Ablim2 Actin-binding LIM protein 2, Rattus norvegicus [Q6KC51]

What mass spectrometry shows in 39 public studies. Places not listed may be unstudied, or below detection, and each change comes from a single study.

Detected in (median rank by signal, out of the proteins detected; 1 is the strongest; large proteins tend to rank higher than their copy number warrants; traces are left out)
• cerebellum molecular layer [#760 of 5100 (1 study)]
• visual cortex [#550 of 1900 (1 study)]
• cerebellar white matter [#990 of 4900 (1 study)]
• spinal cord [#1400 of 5500 (4 studies, 120 to 1800)]
• medial amygdala [#1200 of 4500 (1 study)]
• hippocampus [#1400 of 4600 (8 studies, middle half 1100 to 1700)]
• medial prefrontal cortex [#1400 of 4500 (1 study)]
• nucleus accumbens [#1600 of 5900 (2 studies, 1300 to 1900)]
• frontal cortex [#1600 of 5800 (2 studies, 1000 to 2300)]
• heart [#1300 of 3400 (6 studies, 840 to 2700)]
• trigeminal ganglion [#1600 of 4800 (1 study)]
• lateral septum [#1400 of 3800 (1 study)]
• spinal dorsal horn [#1000 of 1700 (1 study)]
• muscle [#970 of 1400 (1 study)]
• neocortex [#1500 of 3300 (1 study)]
• brain [#1500 of 3300 (5 studies, 1200 to 1600)]
• skeletal muscle [#1100 of 1700 (1 study)]
• cerebral cortex [#1900 of 3900 (1 study)]
• heart left ventricle [#1900 of 3600 (2 studies, 1300 to 2400)]
• INS-1 832/13 cells [#2100 of 3200 (1 study)]
• cardiomyocytes [#3100 of 5500 (1 study)]
• INS-1E cells [#4900 of 10000 (1 study)]
• neurointermediate lobe of pituitary [#4600 of 7800 (1 study)]

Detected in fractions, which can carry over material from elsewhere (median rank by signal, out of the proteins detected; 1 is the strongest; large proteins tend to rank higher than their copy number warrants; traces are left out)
• frontal cortex, synaptosomes [#810 of 6700 (1 study)]
• INS-1E cells, nucleus [#1200 of 9300 (1 study)]

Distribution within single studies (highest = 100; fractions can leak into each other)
• fractions of INS-1E cells: nucleus 100, whole 8, cytoplasm 4, membranes 3

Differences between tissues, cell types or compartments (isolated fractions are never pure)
• cytoplasm vs total lysate — Rattus norvegicus INS-1E cells — 2.7× lower (n=3)
• membrane fraction vs total lysate — Rattus norvegicus INS-1E cells — 3.6× lower (n=3)
• nucleus vs total lysate — Rattus norvegicus INS-1E cells — 11× higher (n=3)
• skeletal muscle vs liver, both fresh frozen — Rattus norvegicus — quantified only in muscle frozen (n=4)
• skeletal muscle vs heart — Rattus norvegicus — 2.8× higher (n=8, technical repeats)